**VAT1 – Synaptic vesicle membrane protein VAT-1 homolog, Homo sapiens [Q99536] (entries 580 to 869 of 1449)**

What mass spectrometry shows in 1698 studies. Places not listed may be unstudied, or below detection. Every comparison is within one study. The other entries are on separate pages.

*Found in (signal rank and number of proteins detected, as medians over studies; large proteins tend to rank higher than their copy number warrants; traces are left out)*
- KM12L4a cells | rank 870 of 5600 (1 study)
- SK-N-BE(2) cells (Homo sapiens with Human alphaherpesvirus 3) | rank 870 of 5600 (1 study)
- NB4 cells | rank 820 of 4900 (2 studies, 740 to 900)
- BJ fibroblasts | rank 590 of 2500 (1 study)
- ABC-1 cells | rank 680 of 3300 (1 study)
- A549-ACE2 cells | rank 890 of 5700 (3 studies, 420 to 960)
- transplanted colon organoids | rank 810 of 4700 (1 study)
- Panc-1 cells | rank 730 of 3800 (8 studies, middle half 560 to 890)
- PC-3 and PC-3M cells | rank 610 of 2600 (1 study)
- urothelial tumoroids | rank 730 of 3800 (1 study)
- ME-1 cells | rank 900 of 5800 (1 study)
- MSTO-211H spheroids | rank 230 of 360 (1 study)
- RPE1 cells | rank 740 of 3800 (4 studies, 430 to 820)
- right atrium | rank 870 of 5200 (2 studies, 850 to 890)
- THP-1 cells (Homo sapiens with Semliki Forest virus) | rank 840 of 4900 (1 study)
- cardiac organoids | rank 880 of 5200 (2 studies, 410 to 1300)
- astrocytes (Homo sapiens with Human immunodeficiency virus 1 with Severe acute respiratory syndrome coronavirus 2) | rank 910 of 5600 (1 study)
- NCI-H23 cells | rank 900 of 5400 (2 studies, 320 to 1500)
- A549 cells (Homo sapiens with Severe acute respiratory syndrome coronavirus 2) | rank 780 of 4100 (4 studies, 450 to 1300)
- gingival epithelial cells | rank 410 of 1100 (1 study)
- NCI-H1650 cells | rank 710 of 3300 (1 study)
- oral squamous cell carcinoma | rank 830 of 4600 (1 study)
- peripheral blood mononuclear cells | rank 950 of 5900 (5 studies, 260 to 1800)
- DAOY cells | rank 950 of 5900 (2 studies, 890 to 1000)
- SK-N-SH cells (Homo sapiens with Severe acute respiratory syndrome coronavirus 2) | rank 840 of 4600 (1 study)
- luminal progenitor cells | rank 950 of 5800 (1 study)
- MDA-MB-435 cells | rank 560 of 2000 (1 study)
- KG-1 cells | rank 970 of 6000 (1 study)
- H460 cells | rank 860 of 4800 (2 studies, 170 to 1500)
- HFFF2 cells | rank 1000 of 6700 (1 study)
- perirhinal cortex | rank 870 of 4900 (1 study)
- Caco-2 cells (Homo sapiens with Severe acute respiratory syndrome coronavirus 2) | rank 890 of 5100 (4 studies, 560 to 950)
- cultured cancer cells | rank 1100 of 8300 (1 study)
- ML-2 cells | rank 950 of 5800 (1 study)
- left atrium | rank 910 of 5300 (1 study)
- surgical drain fluid | rank 520 of 1700 (1 study)
- ALL-SIL cells | rank 720 of 3300 (1 study)
- pleura | rank 940 of 5500 (1 study)
- OV81.2 cells | rank 1100 of 7200 (1 study)
- P12-ICHIKAWA cells | rank 730 of 3300 (1 study)
- H1792 cells | rank 680 of 2900 (1 study)
- HT-29 cells | rank 1100 of 7100 (6 studies, 530 to 3800)
- U937 cells | rank 930 of 5400 (6 studies, 190 to 3300)
- hTERT RPE-1 cells | rank 1100 of 7100 (3 studies, 460 to 2400)
- triple-negative breast cancer cells | rank 610 of 2300 (1 study)
- left atrial appendage | rank 600 of 2200 (1 study)
- Merkel cell carcinoma xenograft tumor (Homo sapiens with Mus musculus) | rank 1300 of 11000 (1 study)
- OE33 cells | rank 870 of 4600 (2 studies, 480 to 1200)
- middle temporal gyrus | rank 740 of 3200 (1 study)
- MDA-MB-436 cells | rank 520 of 1600 (1 study)
- prefrontal cortex | rank 920 of 5100 (2 studies, 540 to 1300)
- synovial fluid | rank 280 of 490 (1 study)
- sensorimotor cortex | rank 740 of 3200 (1 study)
- HFFF2 cells (Homo sapiens with Human betaherpesvirus 5) | rank 1100 of 6800 (1 study)
- blood serum | rank 480 of 1300 (1 study)
- prostate | rank 660 of 2500 (4 studies, 470 to 810)
- striatum | rank 380 of 840 (1 study)
- DKFZ-BT66 cells | rank 990 of 5700 (1 study)
- NT2-D1 cells | rank 910 of 4800 (1 study)
- Caki-1 cells | rank 620 of 2200 (3 studies, 580 to 1200)
- Huh7 cells (Homo sapiens with SARS coronavirus) | rank 1100 of 6500 (1 study)
- HCC827 cells | rank 880 of 4500 (2 studies, 440 to 1300)
- nasal secretions | rank 490 of 1400 (1 study)
- MIA PaCa-2 cells | rank 940 of 5000 (12 studies, middle half 820 to 1200)
- breast cell lines | rank 640 of 2300 (1 study)
- seminal vesicle | rank 570 of 1800 (1 study)
- esophageal epithelium | rank 670 of 2500 (1 study)
- A549 cells (Homo sapiens with Human adenovirus C serotype 5) | rank 1000 of 5600 (1 study)
- myoblasts | rank 700 of 2700 (2 studies, 610 to 780)
- Huh7 cells (Homo sapiens with Zika virus) | rank 570 of 1800 (1 study)
- Burkitt lymphoma tumor | rank 940 of 4900 (1 study)
- gastric cancer cell lines | rank 1200 of 7500 (1 study)
- midbrain organoids | rank 890 of 4400 (2 studies, 200 to 1600)
- HSMM-C3 cells | rank 870 of 4100 (1 study)
- HEL cells | rank 1000 of 5500 (1 study)
- alveolar type 2 epithelial cells | rank 690 of 2600 (1 study)
- temporal artery | rank 880 of 4200 (1 study)
- LNCaP-abl cells | rank 590 of 1900 (1 study)
- NLF cells | rank 810 of 3600 (1 study)
- CD4+ T cells | rank 1200 of 7700 (3 studies, 1200 to 2100)
- skin dermal-epidermal junction | rank 410 of 920 (1 study)
- EOL-1 cells | rank 1100 of 5900 (1 study)
- entorhinal cortex | rank 960 of 4800 (1 study)
- diffuse intrinsic pontine glioma cells | rank 700 of 2600 (1 study)
- CFPAC-1 cells | rank 650 of 2200 (2 studies, 620 to 670)
- oral squamous cell carcinoma tissue | rank 570 of 1700 (1 study)
- wound fluid | rank 380 of 750 (1 study)
- MUTZ-3 cells | rank 900 of 4200 (1 study)
- Huh7 cells (Homo sapiens with Severe acute respiratory syndrome coronavirus 2) | rank 1100 of 5900 (2 studies, 760 to 1400)
- TEX cells | rank 1100 of 6800 (1 study)
- Flp-In 293 cells | rank 1200 of 7700 (1 study)
- Huh7 xenograft tumor (Homo sapiens with Mus musculus) | rank 930 of 4400 (1 study)
- MDA-MB-468 cells | rank 1000 of 5600 (5 studies, 760 to 2000)
- sweat | rank 430 of 920 (2 studies, 420 to 430)
- lateral ganglionic eminence | rank 390 of 770 (1 study)
- OCI-AML5 cells | rank 1100 of 5900 (1 study)
- SK-N-SH cells | rank 810 of 3300 (1 study)
- amygdala | rank 580 of 1700 (1 study)
- SK-N-SH cells (Homo sapiens with West Nile virus) | rank 800 of 3200 (1 study)
- MKN cells | rank 660 of 2200 (1 study)
- SK-N-SH cells (Homo sapiens with Japanese encephalitis virus) | rank 800 of 3200 (1 study)
- intracellular in epithelial cells (Pseudomonas aeruginosa with Homo sapiens) | rank 920 of 4200 (1 study)
- jejunal enterocytes | rank 1100 of 6200 (1 study)
- frontal cortex | rank 840 of 3500 (6 studies, 530 to 1100)
- hematopoietic stem cells | rank 840 of 3500 (1 study)
- medulla-derived Silk-Ovarioids | rank 340 of 580 (1 study)
- appendix | rank 640 of 2000 (1 study)
- KYSE-270 cells | rank 1300 of 8300 (1 study)
- MCF-7 cells | rank 950 of 4400 (34 studies, middle half 650 to 1200)
- OECM-1 cells | rank 1200 of 6700 (1 study)
- cerebellar cortex | rank 490 of 1100 (2 studies, 300 to 680)
- prostate tumor xenograft | rank 560 of 1500 (1 study)
- OCI-AML3 cells | rank 1000 of 5100 (2 studies, 870 to 1200)
- Hs68 cells | rank 490 of 1200 (1 study)
- LNCaP cells | rank 1000 of 5000 (8 studies, middle half 720 to 1200)
- lung airway cells | rank 560 of 1500 (1 study)
- feces (microbial community with Homo sapiens) | rank 580 of 1600 (1 study)
- interventricular septum | rank 1100 of 5400 (1 study)
- 786-O cells | rank 640 of 1900 (2 studies, 320 to 950)
- HFF cells infected with parasites (Toxoplasma gondii with Homo sapiens) | rank 930 of 4000 (1 study)
- HCT-15 cells | rank 1100 of 5900 (2 studies)
- HEK293T cells (Homo sapiens with Human immunodeficiency virus 2) | rank 420 of 820 (1 study)
- SW1463 cells | rank 1400 of 8600 (1 study)
- BT12 cells | rank 720 of 2400 (1 study)
- OKF6/TERT1 cells | rank 960 of 4100 (1 study)
- Huh7 cells (Homo sapiens with Dengue virus) | rank 630 of 1800 (1 study)
- WPMY-1 cells | rank 820 of 3100 (1 study)
- RT-112 cells | rank 750 of 2600 (2 studies, 170 to 1300)
- Capan-2 cells | rank 730 of 2400 (3 studies, 720 to 950)
- JSQ-3 cells | rank 850 of 3300 (1 study)
- gastric tumor tissue immune cells | rank 600 of 1600 (1 study)
- HPDE cells | rank 750 of 2500 (1 study)
- HEK293A cells | rank 990 of 4400 (1 study)
- mural thrombus | rank 620 of 1700 (1 study)
- heart left ventricle | rank 840 of 3100 (5 studies, 420 to 1600)
- SKM-1 cells | rank 1200 of 6000 (1 study)
- Hs 766T cells | rank 740 of 2400 (2 studies, 490 to 990)
- Ishikawa cells | rank 1100 of 5400 (2 studies)
- lymph node perfusate | rank 580 of 1500 (1 study)
- stem cell-derived cerebral organoids | rank 1100 of 5600 (1 study)
- naive B cells | rank 870 of 3300 (2 studies, 420 to 1300)
- H1975 cells | rank 840 of 3000 (1 study)
- cartilage | rank 380 of 620 (1 study)
- Purkinje cells | rank 890 of 3400 (1 study)
- B cells | rank 820 of 2900 (3 studies, 500 to 4300)
- thymus | rank 850 of 3100 (1 study)
- H1688 cells | rank 710 of 2200 (1 study)
- 293T cells | rank 1100 of 5400 (2 studies, 770 to 1500)
- right ventricle myocardium | rank 790 of 2600 (1 study)
- stem cell-derived islets | rank 1100 of 4700 (1 study)
- Huh7 cells (Homo sapiens with Poliovirus) | rank 650 of 1800 (1 study)
- cortex-derived Silk-Ovarioids | rank 370 of 580 (1 study)
- UT-7 cells | rank 1200 of 5900 (1 study)
- medial ganglionic eminence | rank 430 of 760 (1 study)
- heart | rank 830 of 2800 (5 studies, 540 to 990)
- 22Rv1 cells | rank 1100 of 5100 (9 studies, middle half 700 to 1300)
- HPAC cells | rank 770 of 2400 (3 studies, 690 to 870)
- Ramos cells | rank 1100 of 4500 (5 studies, 970 to 2500)
- mesangial cells | rank 1300 of 6800 (1 study)
- dorsolateral prefrontal cortex | rank 850 of 2800 (1 study)
- bone marrow plasma cells | rank 1100 of 4900 (2 studies, 900 to 1300)
- pancreatic ductal adenocarcinoma xenograft (Homo sapiens with Mus musculus) | rank 850 of 2800 (1 study)
- THP-1 macrophages (Homo sapiens with Vaccinia virus) | rank 1400 of 7200 (1 study)
- SW1710 cells | rank 810 of 2500 (1 study)
- fibroblasts (Homo sapiens with Human betaherpesvirus 5) | rank 1300 of 6900 (1 study)
- ileum | rank 960 of 3500 (1 study)
- memory T cells | rank 1200 of 5500 (1 study)
- tubulointerstitium | rank 580 of 1300 (1 study)
- HBEC3-KT cells | rank 1100 of 4600 (1 study)
- blood | rank 960 of 3400 (1 study)
- NUGC cells | rank 780 of 2200 (1 study)
- Ewing sarcoma xenograft tumors (Homo sapiens with Mus musculus) | rank 1200 of 5600 (1 study)
- SIG-M5 cells | rank 1300 of 5800 (1 study)
- decidua | rank 730 of 1900 (1 study)
- HPAF-II cells | rank 870 of 2700 (3 studies, 740 to 940)
- renal proximal tubular epithelial cells | rank 1500 of 7500 (1 study)
- KBM-7 cells | rank 1500 of 7500 (1 study)
- semen | rank 450 of 720 (1 study)
- 293T cells (Homo sapiens with Severe acute respiratory syndrome coronavirus 2) | rank 1500 of 7600 (1 study)
- LM3 cells | rank 1200 of 5300 (1 study)
- H226 cells | rank 960 of 3100 (1 study)
- SET-2 cells | rank 1300 of 5900 (1 study)
- urine | rank 790 of 2100 (6 studies, 590 to 940)
- ovarian clear cell carcinoma cells | rank 1300 of 6100 (1 study)
- renal proximal tubular epithelial cells (Homo sapiens with BK polyomavirus) | rank 1500 of 7500 (1 study)
- cancer cell lines | rank 1400 of 6900 (2 studies, 1400 to 1500)
- 1BR3-hTERT cells | rank 1500 of 7400 (1 study)
- Kasumi-1 cells | rank 1200 of 4500 (3 studies, 1100 to 2900)
- HPNE cells | rank 1200 of 4900 (1 study)
- A673 cells | rank 1300 of 5900 (2 studies, 980 to 1700)
- bronchoalveolar lavage fluid (Homo sapiens with Severe acute respiratory syndrome coronavirus 2) | rank 470 of 720 (1 study)
- epiretinal membrane | rank 590 of 1200 (1 study)
- differentiated neural progenitor cells | rank 1400 of 5900 (1 study)
- temporal cortex | rank 1200 of 4800 (2 studies, 1100 to 1300)
- BLM cells | rank 1600 of 7700 (1 study)
- colon goblet cells | rank 1500 of 6800 (1 study)
- MKN45 cells | rank 890 of 2400 (1 study)
- platelets | rank 1100 of 3500 (4 studies, 770 to 1400)
- 1411H cells | rank 830 of 2100 (1 study)
- duodenum | rank 660 of 1300 (2 studies, 390 to 930)
- RERF-LC-KJ cells | rank 1000 of 3300 (1 study)
- NCI-H1568 cells | rank 1500 of 7200 (1 study)
- NUGC-4 cells | rank 880 of 2300 (1 study)
- outer annulus fibrosus | rank 720 of 1500 (1 study)
- JeKo-1 cells | rank 1400 of 5500 (1 study)
- imBMEP-A cells | rank 1100 of 3500 (1 study)
- iPSC-derived neural stem cells (Homo sapiens with Zika virus) | rank 720 of 1500 (1 study)
- gingiva | rank 710 of 1400 (1 study)
- MDA-MB-231-LM2 cells | rank 1400 of 5600 (1 study)
- JJN-3 cells | rank 1700 of 8400 (1 study)
- CA1 region of hippocampus | rank 1400 of 5300 (1 study)
- HaCaT cells (Homo sapiens with Human alphaherpesvirus 1) | rank 1400 of 5800 (1 study)
- LN-229 cells | rank 1000 of 2900 (1 study)
- C-33 A cells | rank 700 of 1400 (1 study)
- GP2d cells | rank 1500 of 6200 (1 study)
- CD4+CCR6+ T cells | rank 1400 of 5000 (1 study)
- ventricular zone | rank 970 of 2600 (1 study)
- neuroblastoma cells | rank 760 of 1600 (3 studies, 480 to 820)
- tumor interstitial fluid | rank 910 of 2200 (1 study)
- SW620 cells | rank 1600 of 6500 (5 studies, 1100 to 3400)
- RH36 cells | rank 1300 of 4300 (1 study)
- BT-20 cells | rank 1500 of 6000 (2 studies, 1300 to 1700)
- temporal lobe | rank 1200 of 3800 (1 study)
- PEO1 cells | rank 1500 of 6300 (1 study)
- bile | rank 880 of 2000 (2 studies, 780 to 980)
- IMR-32 cells | rank 1100 of 3200 (1 study)
- infected red blood cells (Plasmodium falciparum with Homo sapiens) | rank 850 of 1900 (1 study)
- RS4;11 cells | rank 1500 of 5800 (1 study)
- iPSC-derived cardioids | rank 1300 of 4600 (1 study)
- SiHa cells | rank 740 of 1400 (1 study)
- nucleus pulposus | rank 570 of 830 (1 study)
- KCNR cells | rank 1800 of 8700 (1 study)
- intestine | rank 960 of 2400 (2 studies, 870 to 1100)
- embryoid bodies | rank 1700 of 7200 (1 study)
- HEK293T cells (Homo sapiens with Severe acute respiratory syndrome coronavirus 2) | rank 1400 of 5200 (1 study)
- HaCaT cells | rank 1100 of 3200 (8 studies, middle half 1100 to 1200)
- SK-MEL-147 cells | rank 1800 of 8000 (1 study)
- naive T cells | rank 1500 of 5400 (1 study)
- RD cells (Homo sapiens with Enterovirus A71) | rank 1000 of 2600 (1 study)
- CHLA-266 cells | rank 1100 of 2700 (1 study)
- upper respiratory tract swabs (Homo sapiens with Severe acute respiratory syndrome coronavirus 2) | rank 700 of 1200 (1 study)
- retina | rank 1300 of 4100 (2 studies, 880 to 1700)
- ascending colon | rank 960 of 2300 (1 study)
- MCF7 and T47D cells | rank 1800 of 7400 (1 study)
- occipital cortex | rank 1300 of 3800 (1 study)
- SUIT-2.028 cells | rank 860 of 1700 (1 study)
- SUIT-2 cells | rank 1000 of 2500 (1 study)
- 143B cells | rank 1400 of 4500 (1 study)
- tear fluid | rank 1100 of 2700 (6 studies, 730 to 1500)
- DKFZ-BT40 cells | rank 1600 of 5600 (1 study)
- LM2 cells | rank 1800 of 7400 (1 study)
- SW480 and SW620 cells | rank 1300 of 3700 (1 study)
- inner annulus fibrosus | rank 660 of 970 (1 study)
- CHP-212 cells | rank 930 of 1900 (1 study)
- hepatocytes | rank 1300 of 3500 (7 studies, 880 to 1500)
- MAST109 cells | rank 2000 of 8700 (1 study)
- KM12SM cells | rank 1800 of 6700 (1 study)
- terminal ileum | rank 850 of 1500 (1 study)
- parietal cortex | rank 1300 of 3700 (1 study)
- MKL-1 cells (Homo sapiens with Merkel cell polyomavirus) | rank 1400 of 3900 (1 study)
- LUHMES cells | rank 1500 of 4700 (2 studies, 1000 to 2000)
- OCI cells | rank 1200 of 2900 (1 study)
- tear fluid and conjunctival cells | rank 730 of 1100 (1 study)
- OPM-2 cells | rank 2000 of 8100 (1 study)
- KM12 cells | rank 1700 of 5500 (2 studies, 1300 to 2000)
- MCF7-TR cells | rank 810 of 1300 (1 study)
- occipital artery | rank 1500 of 4200 (1 study)
- HT-1080 cells | rank 1600 of 5000 (5 studies, 480 to 2500)
- proximal colon | rank 900 of 1600 (1 study)
- VCaP cells | rank 1800 of 6300 (2 studies, 1700 to 2000)
- CD8+ CAR-T cells | rank 1800 of 6400 (1 study)
- distal colon | rank 920 of 1600 (1 study)
- low-grade serous ovarian cancer cells | rank 1400 of 3400 (1 study)
- CD8+ T cells | rank 1200 of 2600 (3 studies, 650 to 1600)
- urothelial cells | rank 2000 of 7500 (1 study)
- KM12C cells | rank 1900 of 6800 (1 study)
- CD3+ T cells | rank 1300 of 3100 (1 study)
- hepatocyte spheroids | rank 1300 of 3200 (3 studies, 1100 to 1500)
- iPSC-derived neural stem cells (Homo sapiens with Dengue virus) | rank 910 of 1500 (1 study)
- UM-UC-3 cells | rank 1500 of 4100 (2 studies, 1400 to 1600)
- induced regulatory T cells | rank 1400 of 3500 (1 study)
- skeletal muscle | rank 1300 of 3000 (9 studies, middle half 1000 to 1600)
- blood platelets | rank 1500 of 4100 (1 study)
- NALM-6 cells | rank 2200 of 8100 (1 study)
- D283 Med cells | rank 2400 of 9600 (1 study)
- regulatory T cells | rank 1400 of 3100 (1 study)
- OCI-Ly1 cells | rank 2200 of 7900 (1 study)
- KMS-34 cells | rank 1700 of 4700 (1 study)
- LNCaP AI cells | rank 2100 of 6700 (1 study)
- CD4+ CAR-T cells | rank 1800 of 5100 (1 study)